**TLN2 – Talin-2, Homo sapiens (entries 1 to 250 of 751)**

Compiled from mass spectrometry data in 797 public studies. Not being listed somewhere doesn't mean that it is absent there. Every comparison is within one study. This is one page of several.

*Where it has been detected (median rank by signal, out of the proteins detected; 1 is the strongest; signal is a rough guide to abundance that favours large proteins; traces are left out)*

- premotor cortex [#39 of 3700 (1 study)]
- synovial membrane [#78 of 7000 (1 study)]
- adipocytes [#60 of 3700 (2 studies, 16 to 100)]
- THP-1 macrophages (Homo sapiens with Vaccinia virus) [#94 of 7200 (1 study)]
- renal proximal tubular epithelial cells (Homo sapiens with BK polyomavirus) [#110 of 7500 (1 study)]
- renal proximal tubular epithelial cells [#110 of 7500 (1 study)]
- HFFF-TERT fibroblasts (Homo sapiens with Human betaherpesvirus 5) [#110 of 7000 (2 studies, 100 to 120)]
- iris [#71 of 2800 (1 study)]
- testis [#110 of 5700 (1 study)]
- fibroblasts (Homo sapiens with Murine respirovirus) [#130 of 7300 (1 study)]
- fibroblasts (Homo sapiens with Human betaherpesvirus 5) [#150 of 6900 (1 study)]
- iPSC-derived retinal pigment epithelium [#160 of 7600 (1 study)]
- thoracic aorta [#170 of 6800 (1 study)]
- HFFF-TERT fibroblasts [#200 of 6900 (2 studies, 150 to 240)]
- hepatic progenitor cells [#140 of 3400 (1 study)]
- tumor [#190 of 6200 (1 study)]
- HFFF-TERT fibroblasts (Homo sapiens with Vaccinia virus) [#210 of 6900 (2 studies, 160 to 260)]
- MRC-5 cells [#200 of 5900 (1 study)]
- retinal pigment epithelium [#220 of 7100 (1 study)]
- lymph node perfusate [#100 of 1500 (1 study)]
- embryoid bodies [#240 of 7200 (1 study)]
- MRC-5 cells (Homo sapiens with Simian adenovirus Y25 with Severe acute respiratory syndrome coronavirus 2) [#220 of 5900 (1 study)]
- iPSC-derived cardioids [#200 of 4600 (1 study)]
- temporal artery [#200 of 4200 (1 study)]
- iPSC-derived astrocytes (Homo sapiens with JC polyomavirus) [#270 of 7600 (1 study)]
- subcutaneous adipose tissue [#180 of 3100 (4 studies, 82 to 590)]
- patient-derived glioblastoma cells [#220 of 4100 (1 study)]
- HFFF2 cells [#280 of 6700 (1 study)]
- kidney tubulointerstitium [#310 of 6800 (1 study)]
- occipital artery [#250 of 4200 (1 study)]
- hippocampal graft (Homo sapiens with Mus musculus) [#350 of 7600 (1 study)]
- SEM cells [#370 of 8100 (1 study)]
- imBMEP-A cells [#250 of 3500 (1 study)]
- right atrium [#300 of 5200 (2 studies, 130 to 470)]
- Ewing sarcoma cells [#360 of 7300 (1 study)]
- hepatocyte-like cells [#250 of 3300 (1 study)]
- BJ-5ta cells [#360 of 6400 (1 study)]
- cultured adipocytes [#360 of 6000 (1 study)]
- visceral adipose tissue [#230 of 2300 (3 studies, 74 to 380)]
- seminal vesicle [#210 of 1800 (1 study)]
- meningioma [#200 of 1600 (2 studies, 89 to 310)]
- perirhinal cortex [#350 of 4900 (1 study)]
- dorsolateral prefrontal cortex [#270 of 2800 (1 study)]
- cervical squamous cell carcinoma cells [#400 of 6300 (1 study)]
- fibroblasts [#420 of 6800 (5 studies, 88 to 3700)]
- hematopoietic stem cells [#310 of 3500 (1 study)]
- heart left ventricle [#300 of 3100 (5 studies, 170 to 1100)]
- TIG-3 cells [#440 of 6700 (1 study)]
- appendix [#240 of 2000 (1 study)]
- gingival fibroblasts (Homo sapiens with Human alphaherpesvirus 1) [#390 of 5200 (1 study)]
- entorhinal cortex [#380 of 4800 (1 study)]
- HFFF2 cells (Homo sapiens with Human betaherpesvirus 5) [#460 of 6800 (1 study)]
- BT-549 cells [#480 of 7000 (3 studies, 210 to 1400)]
- SGBS preadipocytes [#300 of 2600 (1 study)]
- hippocampus [#380 of 4100 (4 studies, 140 to 1100)]
- T-ALL cells [#520 of 7500 (1 study)]
- HFFF-TERT fibroblasts (Homo sapiens with human cytomegalovirus) [#460 of 5800 (1 study)]
- BJ fibroblasts [#300 of 2500 (1 study)]
- LNCaP AI cells [#500 of 6700 (1 study)]
- SaOS-2 cells [#520 of 7000 (1 study)]
- synovial fibroblasts [#490 of 6000 (1 study)]
- iPSC-derived neural cells [#600 of 8300 (1 study)]
- mesangial cells [#550 of 6800 (1 study)]
- CA1 region of hippocampus [#480 of 5300 (1 study)]
- fibroblasts (Homo sapiens with human cytomegalovirus) [#550 of 6600 (1 study)]
- menstrual blood-derived mesenchymal stem cells [#240 of 1300 (1 study)]
- mesenchymal stem cells [#570 of 6900 (2 studies, 460 to 670)]
- urothelial cells [#590 of 7500 (1 study)]
- temporal cortex [#480 of 4800 (2 studies, 350 to 600)]
- lentoid bodies [#640 of 8700 (1 study)]
- liver spheroids [#540 of 5900 (1 study)]
- D283 Med cells [#700 of 9600 (1 study)]
- urothelial cells (Homo sapiens with BK polyomavirus) [#620 of 7500 (1 study)]
- osteoblasts [#630 of 7100 (1 study)]
- left atrial appendage [#370 of 2200 (1 study)]
- substantia nigra [#550 of 4800 (3 studies, 470 to 570)]
- Hs 578T cells [#600 of 5600 (2 studies, 360 to 830)]
- muscle-tendon tissue [#450 of 3000 (1 study)]
- stem cell-derived cardiomyocyte aggregates [#520 of 4000 (1 study)]
- left atrium [#600 of 5300 (1 study)]
- cardiac organoids [#610 of 5200 (2 studies, 420 to 800)]
- myospheres [#420 of 2500 (1 study)]
- KM12 cells [#560 of 4300 (1 study)]
- 1321N1 cells [#930 of 11000 (1 study)]
- anus [#450 of 2600 (1 study)]
- left ventricle [#650 of 5000 (5 studies, 280 to 1100)]
- white matter [#470 of 2600 (5 studies, 140 to 1000)]
- brown adipocytes [#520 of 3100 (1 study)]
- uterosacral ligament [#280 of 870 (1 study)]
- Ishikawa cells [#780 of 6800 (1 study)]
- interventricular septum [#710 of 5400 (1 study)]
- ovarian carcinoma [#640 of 4400 (1 study)]
- breast [#500 of 2600 (5 studies, 270 to 880)]
- Tig120 fibroblasts [#580 of 3500 (1 study)]
- osteosarcoma cells [#840 of 7100 (1 study)]
- kidney tubular epithelial cells [#960 of 9200 (1 study)]
- iPSC-derived cardiomyocytes [#790 of 6000 (7 studies, 460 to 2100)]
- blood platelets [#520 of 2600 (4 studies, 280 to 1700)]
- NB1 cells [#940 of 8300 (2 studies, 440 to 1400)]
- myocardium [#550 of 2800 (1 study)]
- cancer-associated fibroblasts [#860 of 6700 (2 studies, 710 to 1000)]
- iPSC-derived cortical neurons [#780 of 5500 (2 studies, 170 to 1400)]
- dermis [#500 of 2300 (3 studies, 400 to 1000)]
- motor cortex [#580 of 3000 (1 study)]
- GSC456 glioblastoma stem cells [#890 of 7000 (1 study)]
- cerebral cortex [#810 of 5500 (5 studies, 140 to 1100)]
- differentiated neural progenitor cells [#850 of 5900 (1 study)]
- mitral valve [#600 of 3000 (1 study)]
- WM239A cells [#940 of 7200 (1 study)]
- 1BR3-hTERT cells [#970 of 7400 (1 study)]
- vestibular schwannoma [#260 of 530 (1 study)]
- iPSC-derived midbrain progenitor cells [#930 of 6700 (1 study)]
- pancreatic neuroendocrine neoplasm [#960 of 7000 (1 study)]
- SK-MEL-147 cells [#1000 of 8000 (1 study)]
- epiretinal membrane [#390 of 1200 (1 study)]
- cortical organoids [#800 of 4900 (3 studies, 200 to 1200)]
- adrenal medulla [#570 of 2400 (1 study)]
- metastatic pancreatic ductal adenocarcinoma tumor [#980 of 7000 (1 study)]
- NCI-H1975 cells [#1000 of 7900 (1 study)]
- inner limiting membrane [#310 of 670 (1 study)]
- Mast97 cells [#1100 of 8700 (1 study)]
- pheochromocytoma cells [#720 of 3600 (1 study)]
- kidney tubules [#840 of 5000 (1 study)]
- foreskin fibroblasts [#860 of 5100 (2 studies, 190 to 1500)]
- KCNR cells [#1100 of 8700 (1 study)]
- A549-ACE2 cells (Homo sapiens with Severe acute respiratory syndrome-related coronavirus) [#920 of 5700 (1 study)]
- A549-ACE2 cells (Homo sapiens with Severe acute respiratory syndrome coronavirus 2) [#950 of 6000 (2 studies, 880 to 1000)]
- meninges [#650 of 2800 (2 studies, 340 to 960)]
- MAST109 cells [#1200 of 8700 (1 study)]
- olfactory bulb [#700 of 3000 (2 studies, 390 to 1000)]
- iPSC-derived cardiac cells [#1000 of 6800 (1 study)]
- Panc 10.05 cells [#940 of 5500 (1 study)]
- ovary [#770 of 3600 (2 studies, 570 to 960)]
- GP2d cells [#1000 of 6200 (1 study)]
- KM12L4a cells [#970 of 5600 (1 study)]
- retina [#820 of 4100 (2 studies, 420 to 1200)]
- SH-SY5Y cells [#1100 of 7300 (14 studies, middle half 850 to 1600)]
- valve interstitial cells [#1100 of 7600 (1 study)]
- PSN1 cells [#1200 of 8900 (1 study)]
- infrarenal aorta [#630 of 2300 (1 study)]
- middle temporal gyrus [#750 of 3200 (1 study)]
- neuroepithelial stem cells [#750 of 3200 (1 study)]
- SK-N-SH cells (Homo sapiens with Severe acute respiratory syndrome coronavirus 2) [#900 of 4600 (1 study)]
- A549-ACE2 cells [#1000 of 6000 (2 studies, 990 to 1100)]
- cartilage chondrocytes [#760 of 3100 (1 study)]
- thyroid [#620 of 2100 (2 studies, 200 to 1000)]
- midbrain organoids [#910 of 4400 (2 studies, 190 to 1600)]
- Burkitt lymphoma tumor [#960 of 4900 (1 study)]
- placenta [#690 of 2500 (1 study)]
- skin fibroblasts [#880 of 4100 (9 studies, middle half 520 to 1100)]
- hESC-derived organoids [#1200 of 7200 (1 study)]
- LS180 cells [#1500 of 11000 (1 study)]
- skeletal muscle myotubes [#820 of 3400 (2 studies, 63 to 1600)]
- glioblastoma tumor [#790 of 3100 (1 study)]
- melanoma [#1200 of 7300 (3 studies, 960 to 4200)]
- SW1463 cells [#1300 of 8600 (1 study)]
- hTERT RPE-1 cells [#1300 of 7800 (2 studies, 1200 to 1300)]
- meibomian gland carcinoma cells [#880 of 3800 (1 study)]
- frontal cortex [#860 of 3500 (6 studies, 76 to 1400)]
- HaCaT cells (Homo sapiens with Human alphaherpesvirus 1) [#1100 of 5800 (1 study)]
- A549 cells (Homo sapiens with Simian adenovirus Y25 with Severe acute respiratory syndrome coronavirus 2) [#1200 of 6400 (1 study)]
- mammary gland [#450 of 950 (1 study)]
- heart [#760 of 2800 (5 studies, 170 to 1100)]
- prefrontal cortex [#590 of 1600 (3 studies, 61 to 960)]
- nasal mucosa [#940 of 4000 (1 study)]
- endometrium [#930 of 4000 (1 study)]
- sensorimotor cortex [#850 of 3200 (1 study)]
- brain [#1000 of 4500 (4 studies, 600 to 1500)]
- bone marrow reticulocytes [#630 of 1700 (1 study)]
- skin [#900 of 3600 (8 studies, middle half 520 to 1600)]
- HCA2 fibroblasts [#680 of 2000 (1 study)]
- right atrial appendage [#960 of 3900 (1 study)]
- temporal lobe [#940 of 3800 (1 study)]
- pancreatic tumor [#1400 of 7600 (3 studies, 540 to 1600)]
- adrenal gland [#1200 of 6300 (3 studies, 540 to 2700)]
- trigeminal ganglion [#750 of 2300 (1 study)]
- MEL202 R625G-DEG cells [#1400 of 7900 (1 study)]
- amygdala [#660 of 1700 (1 study)]
- reticulocytes [#540 of 1200 (1 study)]
- articular chondrocytes [#1400 of 7200 (1 study)]
- dermal fibroblasts [#1200 of 5300 (10 studies, middle half 630 to 1700)]
- left ventricle myocardium [#850 of 2700 (2 studies, 600 to 1100)]
- Hep3B2.1-7 cells [#1300 of 6600 (1 study)]
- pancreas [#1300 of 6200 (3 studies, 1100 to 2100)]
- HEK293 Flp-In cells [#1500 of 8400 (1 study)]
- astrocytes (Homo sapiens with Severe acute respiratory syndrome coronavirus 2) [#1300 of 5600 (1 study)]
- pleura [#1300 of 5500 (1 study)]
- parietal cortex [#1000 of 3700 (1 study)]
- dental pulp stem cells [#1100 of 4400 (1 study)]
- bile duct [#1200 of 4600 (1 study)]
- bone marrow mesenchymal stromal cells [#1200 of 4800 (2 studies, 860 to 1500)]
- astrocytes (Homo sapiens with Human immunodeficiency virus 1 with Severe acute respiratory syndrome coronavirus 2) [#1300 of 5600 (1 study)]
- cerebellum [#1100 of 3700 (5 studies, 140 to 1600)]
- colon mucosa [#1100 of 3700 (4 studies, 980 to 1200)]
- RMG-1 cells [#890 of 2500 (1 study)]
- AsPC-1 cells [#1400 of 6700 (1 study)]
- ARPE-19 cells [#1400 of 6600 (2 studies, 280 to 2600)]
- IMR-32 cells [#1000 of 3200 (1 study)]
- kidney cortex [#1200 of 4600 (2 studies, 550 to 1900)]
- anterior lens capsule [#1300 of 5500 (1 study)]
- iPSC-derived neuronal cells [#1600 of 7600 (1 study)]
- HAP1 cells [#1500 of 7000 (12 studies, middle half 1000 to 2400)]
- colon submucosa/wall [#1000 of 3000 (1 study)]
- pancreatic duct-like organoids [#1300 of 5000 (2 studies, 1100 to 1500)]
- prostate cancer cells [#1700 of 8400 (2 studies, 1400 to 1900)]
- HT-1080 cells [#1700 of 8500 (2 studies, 780 to 2600)]
- gastric cancer cell lines [#1600 of 7500 (1 study)]
- occipital cortex [#1100 of 3800 (1 study)]
- skeletal muscle [#920 of 2400 (12 studies, middle half 410 to 1100)]
- glioblastoma cells [#1500 of 6400 (5 studies, 690 to 2600)]
- medulla oblongata [#1000 of 2900 (1 study)]
- induced neurons [#1400 of 5900 (5 studies, 350 to 2300)]
- Panc-1 cells [#1600 of 6800 (4 studies, 530 to 4800)]
- bone marrow stromal stem cells [#1100 of 3700 (1 study)]
- iPSC-derived podocytes [#1100 of 3400 (1 study)]
- Caco-2 cells (Homo sapiens with Severe acute respiratory syndrome coronavirus 2) [#1400 of 5200 (3 studies, 740 to 1700)]
- HFF-1 cells [#1400 of 5400 (3 studies, 1400 to 2400)]
- lung microvascular endothelial cells [#1300 of 4600 (1 study)]
- Ewing sarcoma xenograft tumors (Homo sapiens with Mus musculus) [#1500 of 5600 (1 study)]
- Jurkat cells [#1700 of 7500 (9 studies, middle half 1300 to 3700)]
- Purkinje cells [#1100 of 3400 (1 study)]
- ovarian tumor [#1700 of 7300 (3 studies)]
- colorectal adenoma [#1400 of 5200 (2 studies, 810 to 2000)]
- craniopharyngioma [#1200 of 3600 (1 study)]
- esophagus [#1500 of 5800 (3 studies, 630 to 3100)]
- fibroblastic foci [#1000 of 2700 (1 study)]
- SD-1 cells [#1500 of 5700 (1 study)]
- pancreatic tumor stroma [#890 of 1900 (1 study)]
- iPSC-derived astrocytes [#1700 of 6800 (4 studies, 1200 to 2200)]
- giant cell tumor of bone cells [#1700 of 7000 (1 study)]
- IGROV1 cells [#1500 of 5200 (1 study)]
- skull bone marrow [#1400 of 4300 (1 study)]
- HMC3 cells [#1900 of 8100 (2 studies, 800 to 3000)]
- brainstem [#1300 of 4000 (1 study)]
- dentate gyrus [#1500 of 4900 (1 study)]
- paraganglioma [#1200 of 3500 (1 study)]
- HEL92.1.7 cells [#1600 of 5800 (1 study)]
- T47D cells [#1600 of 5600 (3 studies, 1000 to 3400)]
- UT-7 cells [#1600 of 5900 (1 study)]
- SeAx cells [#1300 of 3500 (1 study)]
- A549 cells (Homo sapiens with Severe acute respiratory syndrome coronavirus 2) [#1700 of 6000 (2 studies, 570 to 2700)]
- astrocytes [#1500 of 4800 (2 studies, 1000 to 1900)]
- medulloblastoma [#1900 of 7700 (2 studies, 1800 to 2000)]
- SIG-M5 cells [#1700 of 5800 (1 study)]
- Caco-2 cells [#1700 of 6000 (4 studies, 430 to 2300)]
- embryonic stem cells [#1900 of 7200 (5 studies, 270 to 4700)]
- DKFZ-BT40 cells [#1600 of 5600 (1 study)]
- platelets [#1300 of 3500 (5 studies, 660 to 1600)]
- THP-1 macrophages [#1200 of 3200 (5 studies, 82 to 2800)]
- carotid atherosclerotic plaque [#1200 of 3000 (2 studies, 550 to 1900)]